Title: Red blood cell membrane proteins of rhesus macaques during rising Plasmodium cynomolgi parasitemia

Malaria-naive rhesus macaques were infected intravenously with Plasmodium cynomolgi sporozoites. P. cynomolgi is a relapsing malaria parasite used as a model for Plasmodium vivax. Venous blood was taken 14 days later, while blood-stage parasitemia was climbing. Red blood cell membranes were prepared from it and their proteins were measured by shotgun LC-MS/MS with spectral counting.

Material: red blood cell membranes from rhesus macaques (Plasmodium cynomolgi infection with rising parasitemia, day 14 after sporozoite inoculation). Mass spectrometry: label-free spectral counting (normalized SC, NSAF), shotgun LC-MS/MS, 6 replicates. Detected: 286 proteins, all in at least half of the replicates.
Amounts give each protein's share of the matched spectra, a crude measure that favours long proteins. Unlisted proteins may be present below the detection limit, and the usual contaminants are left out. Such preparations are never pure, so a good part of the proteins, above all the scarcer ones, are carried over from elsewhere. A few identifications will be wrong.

hemoglobin, beta (HBB_transcript_01): 24%; hemoglobin, alpha 1 (HBA1_transcript_01): 8.9%; hemoglobin, alpha 2 (HBA2_transcript_01): 8.9%; spectrin, alpha, erythrocytic 1 (elliptocytosis 2) (SPTA1_transcript_01): 0.95%; histone cluster 1, H4i (HIST1H4I_transcript_01): 0.94%; histone cluster 2, H4b (HIST2H4B_transcript_01): 0.94%; histone cluster 2, H4a (HIST2H4A_transcript_01): 0.94%; histone cluster 1, H4l (HIST1H4L_transcript_01): 0.94%; histone cluster 1, H4k (HIST1H4K_transcript_01): 0.94%; histone cluster 1, H4e (HIST1H4E_transcript_01): 0.94%; histone cluster 1, H4h (HIST1H4H_transcript_01): 0.94%; histone cluster 1, H4f (HIST1H4F_transcript_01): 0.94%; histone cluster 1, H4d (HIST1H4D_transcript_01): 0.94%; histone cluster 1, H4c (HIST1H4C_transcript_01): 0.94%; histone cluster 4, H4 (HIST4H4_transcript_01): 0.94%; histone cluster 1, H4b (HIST1H4B_transcript_01): 0.94%; histone cluster 1, H4a (HIST1H4A_transcript_01): 0.94%; solute carrier family 4 (anion exchanger), member 1 (SLC4A1_transcript_01): 0.92%; erythrocyte membrane protein band 4.1 (elliptocytosis 1, RH-linked) (EPB41_transcript_03): 0.9%; spectrin, beta, erythrocytic (SPTB_transcript_01): 0.88%.
erythrocyte membrane protein band 4.1 (elliptocytosis 1, RH-linked) (EPB41_transcript_02): 0.81%; erythrocyte membrane protein band 4.1 (elliptocytosis 1, RH-linked) (EPB41_transcript_01): 0.79%; histone cluster 1, H2bd (HIST1H2BD_transcript_01): 0.75%; histone cluster 1, H2bc (HIST1H2BC_transcript_01): 0.75%; histone cluster 1, H2bb (HIST1H2BB_transcript_01): 0.75%; histone cluster 1, H2bg (HIST1H2BG_transcript_01): 0.75%; histone cluster 1, H2bi (HIST1H2BI_transcript_01): 0.75%; histone cluster 1, H2bm (HIST1H2BM_transcript_01): 0.75%; histone cluster 1, H2bn (HIST1H2BN_transcript_01): 0.75%; histone cluster 1, H2bo (HIST1H2BO_transcript_01): 0.75%; histone cluster 2, H2be (HIST2H2BE_transcript_01): 0.75%; histone cluster 1, H2bf (HIST1H2BF_transcript_01): 0.75%; histone cluster 1, H2be (HIST1H2BE_transcript_01): 0.75%; histone cluster 1, H2bk (HIST1H2BK_transcript_01): 0.73%; histone cluster 1, H2bj (HIST1H2BJ_transcript_01): 0.73%; histone cluster 1, H2bh (HIST1H2BH_transcript_01): 0.72%; histone cluster 1, H2bl (HIST1H2BL_transcript_01): 0.72%; barrier to autointegration factor 1 (BANF1_transcript_01): 0.71%; histone cluster 2, H2bf (HIST2H2BF_transcript_01): 0.7%; histone cluster 3, H2bb (HIST3H2BB_transcript_01): 0.69%.
stomatin (STOM_transcript_04): 0.56%; peroxiredoxin 2 (PRDX2_transcript_01): 0.54%; stomatin (STOM_transcript_01): 0.54%; stomatin (STOM_transcript_03): 0.49%; actin, beta (ACTB_transcript_01): 0.47%; actin, gamma 1 (ACTG1_transcript_01): 0.46%; histone cluster 1, H2ba (HIST1H2BA_transcript_01): 0.42%; carbonic anhydrase I (CA1_transcript_01): 0.38%; ankyrin 1, erythrocytic (ANK1_transcript_01): 0.37%; histone cluster 1, H2ah (HIST1H2AH_transcript_02): 0.36%; histone cluster 1, H2ah (HIST1H2AH_transcript_01): 0.36%; histone cluster 1, H2aj (HIST1H2AJ_transcript_01): 0.36%; actin, gamma 2, smooth muscle, enteric (ACTG2_transcript_01): 0.36%; H2A histone family, member J (H2AFJ_transcript_01): 0.36%; actin, alpha 2, smooth muscle, aorta (ACTA2_transcript_01): 0.36%; actin, alpha 2, smooth muscle, aorta (ACTA2_transcript_02): 0.36%; actin, alpha, cardiac muscle 1 (ACTC1_transcript_01): 0.36%; histone cluster 1, H2ai (HIST1H2AI_transcript_01): 0.36%; histone cluster 1, H2ad (HIST1H2AD_transcript_01): 0.36%; histone cluster 1, H2ak (HIST1H2AK_transcript_01): 0.36%.
histone cluster 1, H2al (HIST1H2AL_transcript_01): 0.36%; histone cluster 1, H2ag (HIST1H2AG_transcript_01): 0.36%; histone cluster 1, H2am (HIST1H2AM_transcript_01): 0.36%; erythrocyte membrane protein band 4.2 (EPB42_transcript_01): 0.34%; histone cluster 2, H2ac (HIST2H2AC_transcript_01): 0.33%; histone cluster 2, H2aa4 (HIST2H2AA4_transcript_01): 0.33%; GLI pathogenesis-related 2 (GLIPR2_transcript_01): 0.31%, found in 5 of 6; histone cluster 3, H2a (HIST3H2A_transcript_01): 0.3%; histone cluster 1, H2ab (HIST1H2AB_transcript_01): 0.3%; histone cluster 1, H2ac (HIST1H2AC_transcript_01): 0.3%; histone cluster 1, H2ae (HIST1H2AE_transcript_01): 0.3%; aquaporin 1 (AQP1_transcript_01): 0.28%; H3 histone, family 3B (H3.3B) (H3F3B_transcript_01): 0.28%; H3 histone, family 3A (H3F3A_transcript_01): 0.28%; histone cluster 2, H3a (HIST2H3A_transcript_01): 0.28%; histone cluster 1, H3j (HIST1H3J_transcript_01): 0.26%; histone cluster 1, H3i (HIST1H3I_transcript_01): 0.26%; histone cluster 2, H3d (HIST2H3D_transcript_01): 0.26%; histone cluster 1, H3g (HIST1H3G_transcript_01): 0.26%; histone cluster 1, H3f (HIST1H3F_transcript_01): 0.26%.
histone cluster 1, H3e (HIST1H3E_transcript_01): 0.26%; histone cluster 1, H3a (HIST1H3A_transcript_01): 0.26%; histone cluster 1, H3b (HIST1H3B_transcript_01): 0.26%; histone cluster 1, H3c (HIST1H3C_transcript_01): 0.26%; histone cluster 1, H3d (HIST1H3D_transcript_01): 0.26%; histone cluster 2, H2ab (HIST2H2AB_transcript_01): 0.26%; histone cluster 3, H3 (HIST3H3_transcript_01): 0.25%; H2A histone family, member X (H2AFX_transcript_01): 0.25%; stomatin (STOM_transcript_02): 0.23%; arachidonate 15-lipoxygenase (ALOX15_transcript_01): 0.23%; H3 histone, family 3C (H3F3C_transcript_01): 0.22%; membrane protein, palmitoylated 1, 55kDa (MPP1_transcript_01): 0.22%; tropomyosin 3 (TPM3_transcript_01): 0.21%; actin, beta-like 2 (ACTBL2_transcript_01): 0.2%; histone H4 (PCYB_091200): 0.2%; biliverdin reductase B (flavin reductase (NADPH)) (BLVRB_transcript_01): 0.18%; solute carrier family 2 (facilitated glucose transporter), member 1 (SLC2A1_transcript_01): 0.18%; glycophorin C (Gerbich blood group) (GYPC_transcript_03): 0.18%; Rh-associated glycoprotein (RHAG_transcript_01): 0.17%; glycophorin C (Gerbich blood group) (GYPC_transcript_02): 0.15%.
carbonic anhydrase II (CA2_transcript_01): 0.14%; catalase (CAT_transcript_01): 0.11%; ubiquitin A-52 residue ribosomal protein fusion product 1 (UBA52_transcript_01): 0.11%; polyubiquitin 5 (PCYB_132050): 0.096%; tropomyosin 4 (TPM4_transcript_01): 0.096%; histone H3 (PCYB_113960): 0.096%; tropomyosin 1 (alpha) (TPM1_transcript_07): 0.092%; basigin (BSG_transcript_01): 0.092%; hemoglobin, zeta (HBZ_transcript_01): 0.088%; ribosomal protein S27a (RPS27A_transcript_01): 0.086%; histone H3 (PCYB_114630): 0.086%; RAB8A, member RAS oncogene family (RAB8A_transcript_01): 0.084%; H2A histone family, member Y (H2AFY_transcript_02): 0.082%; H2A histone family, member Y (H2AFY_transcript_01): 0.082%; H2A histone family, member Y (H2AFY_transcript_04): 0.082%; H2A histone family, member Y (H2AFY_transcript_03): 0.081%; synuclein, alpha (non A4 component of amyloid precursor) (SNCA_transcript_01): 0.08%, found in 5 of 6; tropomyosin 1 (alpha) (TPM1_transcript_04): 0.077%; tropomyosin 1 (alpha) (TPM1_transcript_02): 0.077%; solute carrier family 16 (monocarboxylate transporter), member 1 (SLC16A1_transcript_01): 0.075%.
flotillin 1 (FLOT1_transcript_01): 0.073%; cathepsin G (CTSG_transcript_01): 0.073%, found in 5 of 6; tropomyosin 1 (alpha) (TPM1_transcript_01): 0.072%; tropomyosin 1 (alpha) (TPM1_transcript_06): 0.072%; tropomyosin 1 (alpha) (TPM1_transcript_05): 0.072%; tropomyosin 1 (alpha) (TPM1_transcript_03): 0.072%; H2A histone family, member V (H2AFV_transcript_01): 0.072%; peroxiredoxin 6 (PRDX6_transcript_01): 0.068%; intercellular adhesion molecule 4 (Landsteiner-Wiener blood group) (ICAM4_transcript_01): 0.068%; tropomyosin 2 (beta) (TPM2_transcript_01): 0.064%; H2A histone family, member Z (H2AFZ_transcript_01): 0.064%; cell division cycle 42 (CDC42_transcript_01): 0.063%; ubiquitin B (UBB_transcript_01): 0.059%; ras-related C3 botulinum toxin substrate 1 (rho family, small GTP binding protein Rac1) (RAC1_transcript_01): 0.055%; RAP1B, member of RAS oncogene family (RAP1B_transcript_06): 0.051%; ras-related C3 botulinum toxin substrate 2 (rho family, small GTP binding protein Rac2) (RAC2_transcript_01): 0.05%; histone H2B (PCYB_143140): 0.048%; RAB8B, member RAS oncogene family (RAB8B_transcript_01): 0.047%; flotillin 2 (FLOT2_transcript_01): 0.047%; adducin 2 (beta) (ADD2_transcript_01): 0.046%.
RAP1B, member of RAS oncogene family (RAP1B_transcript_01): 0.046%; tropomodulin 1 (TMOD1_transcript_01): 0.045%; actin (PCYB_147060): 0.044%; RAP1A, member of RAS oncogene family (RAP1A_transcript_02): 0.042%; RAP1B, member of RAS oncogene family (RAP1B_transcript_04): 0.042%; RAP1B, member of RAS oncogene family (RAP1B_transcript_05): 0.042%; RAP1A, member of RAS oncogene family (RAP1A_transcript_01): 0.042%; carbonyl reductase 1 (CBR1_transcript_01): 0.041%; ATP synthase, H+ transporting, mitochondrial F1 complex, alpha subunit 1, cardiac muscle (ATP5A1_transcript_01): 0.041%, found in 5 of 6; guanine nucleotide binding protein (G protein), beta polypeptide 1 (GNB1_transcript_01): 0.041%; phosphohistidine phosphatase 1 (PHPT1_transcript_01): 0.041%; erythrocyte membrane protein band 4.1-like 1 (EPB41L1_transcript_02): 0.039%; erythrocyte membrane protein band 4.1-like 1 (EPB41L1_transcript_03): 0.039%; RAB10, member RAS oncogene family (RAB10_transcript_01): 0.038%; CD44 molecule (Indian blood group) (CD44_transcript_01): 0.038%; RAB1A, member RAS oncogene family (RAB1A_transcript_01): 0.037%; peroxiredoxin 4 (PRDX4_transcript_01): 0.036%; Harvey rat sarcoma viral oncogene homolog (HRAS_transcript_01): 0.036%, found in 5 of 6; Kirsten rat sarcoma viral oncogene homolog (KRAS_transcript_01): 0.036%, found in 5 of 6; neuroblastoma RAS viral (v-ras) oncogene homolog (NRAS_transcript_01): 0.036%, found in 5 of 6.
lactotransferrin (LTF_transcript_01): 0.036%; RAB1B, member RAS oncogene family (RAB1B_transcript_01): 0.036%; Kirsten rat sarcoma viral oncogene homolog (KRAS_transcript_02): 0.035%, found in 5 of 6; erythrocyte membrane protein band 4.1-like 1 (EPB41L1_transcript_04): 0.035%; erythrocyte membrane protein band 4.1-like 1 (EPB41L1_transcript_01): 0.035%; CD47 molecule (CD47_transcript_01): 0.034%; RAP1B, member of RAS oncogene family (RAP1B_transcript_02): 0.033%; RAP1B, member of RAS oncogene family (RAP1B_transcript_03): 0.033%; actin II (PCYB_134420): 0.032%; heat shock 70kDa protein 8 (HSPA8_transcript_01): 0.032%; purine nucleoside phosphorylase (PNP_transcript_01): 0.03%; elastase, neutrophil expressed (ELANE_transcript_01): 0.03%, found in 5 of 6; myeloperoxidase (MPO_transcript_01): 0.029%; glutathione peroxidase 1 (GPX1_transcript_01): 0.029%, found in 4 of 6; adducin 1 (alpha) (ADD1_transcript_01): 0.029%; histone 2B (PCYB_091210): 0.028%; histone cluster 1, H2aa (HIST1H2AA_transcript_01): 0.028%, found in 5 of 6; histone H2A (PCYB_113970): 0.027%, found in 5 of 6; peroxiredoxin 3 (PRDX3_transcript_01): 0.027%; spectrin, beta, non-erythrocytic 1 (SPTBN1_transcript_01): 0.027%.
RAB35, member RAS oncogene family (RAB35_transcript_02): 0.025%; glutathione S-transferase pi 1 (GSTP1_transcript_01): 0.025%; phosphoglycerate kinase 1 (PGK1_transcript_01): 0.025%; guanine nucleotide binding protein (G protein), beta polypeptide 2 (GNB2_transcript_01): 0.025%, found in 5 of 6; spectrin, beta, non-erythrocytic 1 (SPTBN1_transcript_02): 0.024%; proteasome (prosome, macropain) subunit, alpha type, 2 (PSMA2_transcript_01): 0.024%, found in 4 of 6; RAB13, member RAS oncogene family (RAB13_transcript_01): 0.023%, found in 5 of 6; heat shock 70kDa protein 2 (HSPA2_transcript_01): 0.023%; pyruvate kinase, liver and RBC (PKLR_transcript_01): 0.023%; guanine nucleotide binding protein (G protein), beta polypeptide 4 (GNB4_transcript_01): 0.022%, found in 5 of 6; RAB15, member RAS oncogene family (RAB15_transcript_01): 0.022%, found in 5 of 6; ubiquitin C (UBC_transcript_01): 0.022%; receptor accessory protein 6 (REEP6_transcript_01): 0.022%, found in 5 of 6; valosin containing protein (VCP_transcript_01): 0.021%; RAB35, member RAS oncogene family (RAB35_transcript_01): 0.019%; small GTPase Rab1 (PCYB_102780): 0.019%; histone H2A (PCYB_082890): 0.019%, found in 5 of 6; small GTPase Rab1A (PCYB_102900): 0.017%; lactate dehydrogenase B (LDHB_transcript_01): 0.017%; glutaredoxin 3 (GLRX3_transcript_01): 0.017%.
2,3-bisphosphoglycerate mutase (BPGM_transcript_02): 0.017%, found in 4 of 6; 2,3-bisphosphoglycerate mutase (BPGM_transcript_01): 0.017%, found in 4 of 6; Rh blood group, CcEe antigens (RHCE_transcript_01): 0.017%, found in 4 of 6; histone cluster 1, H1b (HIST1H1B_transcript_01): 0.016%, found in 4 of 6; bactericidal/permeability-increasing protein (BPI_transcript_01): 0.016%; complement component (3b/4b) receptor 1-like (CR1L_transcript_01): 0.016%; erythrocyte membrane protein band 4.1-like 2 (EPB41L2_transcript_01): 0.016%; RAN binding protein 1 (RANBP1_transcript_01): 0.014%; adducin 3 (gamma) (ADD3_transcript_01): 0.014%, found in 5 of 6; proteasome (prosome, macropain) 26S subunit, non-ATPase, 9 (PSMD9_transcript_01): 0.014%, found in 3 of 6; cullin-associated and neddylation-dissociated 1 (CAND1_transcript_01): 0.014%; integrin, beta 2 (complement component 3 receptor 3 and 4 subunit) (ITGB2_transcript_01): 0.014%; carbonyl reductase 3 (CBR3_transcript_01): 0.014%, found in 5 of 6; RAB11A, member RAS oncogene family (RAB11A_transcript_01): 0.013%, found in 5 of 6; small GTPase rab11 (PCYB_142970): 0.013%, found in 5 of 6; solute carrier family 43 (amino acid system L transporter), member 1 (SLC43A1_transcript_02): 0.013%, found in 5 of 6; solute carrier family 43 (amino acid system L transporter), member 1 (SLC43A1_transcript_01): 0.013%, found in 5 of 6; RAB11B, member RAS oncogene family (RAB11B_transcript_01): 0.013%, found in 5 of 6; ras homolog family member G (RHOG_transcript_01): 0.013%, found in 5 of 6; calpain 5 (CAPN5_transcript_01): 0.012%.
solute carrier family 4 (anion exchanger), member 3 (SLC4A3_transcript_01): 0.012%; solute carrier family 4 (anion exchanger), member 2 (SLC4A2_transcript_03): 0.012%; solute carrier family 4 (anion exchanger), member 3 (SLC4A3_transcript_02): 0.012%; solute carrier family 4 (anion exchanger), member 2 (SLC4A2_transcript_02): 0.012%; ras homolog family member Q (RHOQ_transcript_01): 0.012%, found in 5 of 6; solute carrier family 4 (anion exchanger), member 2 (SLC4A2_transcript_01): 0.012%; solute carrier family 4 (anion exchanger), member 2 (SLC4A2_transcript_04): 0.012%; erythroblast membrane-associated protein (Scianna blood group) (ERMAP_transcript_01): 0.012%, found in 5 of 6; ras homolog family member J (RHOJ_transcript_01): 0.011%, found in 5 of 6; ADAM metallopeptidase domain 10 (ADAM10_transcript_01): 0.011%; ankyrin 3, node of Ranvier (ankyrin G) (ANK3_transcript_01): 0.01%; histone cluster 1, H1e (HIST1H1E_transcript_01): 0.01%, found in 4 of 6; spectrin, beta, non-erythrocytic 2 (SPTBN2_transcript_01): 0.0096%; RAB43, member RAS oncogene family (RAB43_transcript_04): 0.0095%, found in 4 of 6; RAP2B, member of RAS oncogene family (RAP2B_transcript_01): 0.0095%, found in 4 of 6; H2A histone family, member Y2 (H2AFY2): 0.0095%, found in 5 of 6; prohibitin 2 (PHB2_transcript_01): 0.0094%; guanine nucleotide binding protein (G protein), alpha inhibiting activity polypeptide 2 (GNAI2_transcript_01): 0.0087%, found in 5 of 6; aldolase A, fructose-bisphosphate (ALDOA_transcript_05): 0.0083%, found in 4 of 6; aldolase A, fructose-bisphosphate (ALDOA_transcript_04): 0.0083%, found in 4 of 6.
aldolase A, fructose-bisphosphate (ALDOA_transcript_03): 0.0083%, found in 4 of 6; aldolase A, fructose-bisphosphate (ALDOA_transcript_02): 0.0083%, found in 4 of 6; histone cluster 1, H1d (HIST1H1D_transcript_01): 0.0082%, found in 3 of 6; RAD23 homolog A (S. cerevisiae) (RAD23A_transcript_01): 0.0081%, found in 5 of 6; histone cluster 1, H1c (HIST1H1C_transcript_02): 0.0081%, found in 3 of 6; histone cluster 1, H1c (HIST1H1C_transcript_01): 0.0081%, found in 3 of 6; CD38 molecule (CD38_transcript_01): 0.0077%, found in 4 of 6; eosinophil peroxidase (EPX_transcript_01): 0.0074%, found in 4 of 6; RAB9B, member RAS oncogene family (RAB9B_transcript_01): 0.0073%, found in 4 of 6; RAB30, member RAS oncogene family (RAB30_transcript_01): 0.0073%, found in 4 of 6; aldolase A, fructose-bisphosphate (ALDOA_transcript_01): 0.0072%, found in 4 of 6; solute carrier family 2 (facilitated glucose transporter), member 3 (SLC2A3_transcript_01): 0.0072%, found in 5 of 6; RAB43, member RAS oncogene family (RAB43_transcript_01): 0.0069%, found in 4 of 6; RAB43, member RAS oncogene family (RAB43_transcript_06): 0.0069%, found in 4 of 6; RAB43, member RAS oncogene family (RAB43_transcript_05): 0.0069%, found in 4 of 6; RAB43, member RAS oncogene family (RAB43_transcript_02): 0.0069%, found in 4 of 6; RAB4B, member RAS oncogene family (RAB4B_transcript_01): 0.0069%, found in 4 of 6; RAB39B, member RAS oncogene family (RAB39B_transcript_01): 0.0069%, found in 4 of 6; RAB14, member RAS oncogene family (RAB14_transcript_01): 0.0069%, found in 4 of 6; RAB4A, member RAS oncogene family (RAB4A_transcript_02): 0.0068%, found in 4 of 6.
RAB3B, member RAS oncogene family (RAB3B_transcript_01): 0.0067%, found in 4 of 6; RAB3D, member RAS oncogene family (RAB3D_transcript_01): 0.0067%, found in 4 of 6; RAB3A, member RAS oncogene family (RAB3A_transcript_01): 0.0067%, found in 4 of 6; RAB37, member RAS oncogene family (RAB37_transcript_01): 0.0066%, found in 4 of 6; RAB3C, member RAS oncogene family (RAB3C_transcript_01): 0.0065%, found in 4 of 6; RAB12, member RAS oncogene family (RAB12_transcript_01): 0.006%, found in 4 of 6; transglutaminase 6 (TGM6_transcript_01): 0.0057%; aldolase C, fructose-bisphosphate (ALDOC_transcript_01): 0.0055%, found in 3 of 6; histone cluster 1, H1t (HIST1H1T_transcript_01): 0.0054%, found in 3 of 6; chaperonin containing TCP1, subunit 5 (epsilon) (CCT5_transcript_01): 0.0054%; histone cluster 1, H1a (HIST1H1A_transcript_01): 0.0053%, found in 3 of 6; endonuclease domain containing 1 (ENDOD1_transcript_01): 0.0052%, found in 5 of 6; phosphofructokinase, liver (PFKL_transcript_01): 0.005%, found in 4 of 6; heat shock 70kDa protein 5 (glucose-regulated protein, 78kDa) (HSPA5_transcript_01): 0.005%, found in 4 of 6; WD domain G-beta repeat domain containing protein (PCYB_126710): 0.0049%; protein phosphatase 2, regulatory subunit A, alpha (PPP2R1A_transcript_01): 0.0049%, found in 4 of 6; ATPase, Ca++ transporting, plasma membrane 4 (ATP2B4_transcript_02): 0.0047%, found in 4 of 6; ATPase, Ca++ transporting, plasma membrane 4 (ATP2B4_transcript_01): 0.0046%, found in 4 of 6; S-adenosyl-methyltransferase mraW (PCYB_146240): 0.0045%, found in 5 of 6; Pv-fam-d protein (PCYB_147700): 0.0044%, found in 3 of 6.
syntaxin 7 (STX7_transcript_01): 0.0043%, found in 3 of 6; glyceraldehyde-3-phosphate dehydrogenase (GAPDH_transcript_02): 0.004%, found in 3 of 6; ADP-ribosylation factor 1 (ARF1_transcript_01): 0.0037%, found in 3 of 6; 2',3'-cyclic nucleotide 3' phosphodiesterase (CNP_transcript_01): 0.0037%, found in 3 of 6; glyceraldehyde-3-phosphate dehydrogenase (GAPDH_transcript_01): 0.0035%, found in 3 of 6; ATP synthase, H+ transporting, mitochondrial F1 complex, beta polypeptide (ATP5B_transcript_01): 0.0034%, found in 4 of 6.

Hemoglobin chains lead the list, followed by the erythrocyte membrane skeleton and its anchors: spectrin alpha and beta, band 3 (SLC4A1), protein 4.1, ankyrin and stomatin, along with peroxiredoxin 2 and carbonic anhydrase I. Histones rank high even though mature red cells have no nucleus, so they likely come from contaminating leukocytes or parasites. Many histone paralogs share identical peptides and cannot be told apart here. Values are normalized spectral abundance factors, that is, shares of all spectral counts in a sample, not absolute amounts.